**BCL2L14, Apoptosis facilitator Bcl-2-like protein 14, Bos taurus**

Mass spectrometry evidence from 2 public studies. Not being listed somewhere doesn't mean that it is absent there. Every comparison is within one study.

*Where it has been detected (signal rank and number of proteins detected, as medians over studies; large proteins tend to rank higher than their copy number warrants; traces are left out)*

  MDBK cells (Bos taurus with Caprine alphaherpesvirus 1)  rank 1600 of 3100 (1 study)
  sperm  rank 1500 of 2500 (1 study)
  MDBK cells  rank 1700 of 3100 (1 study)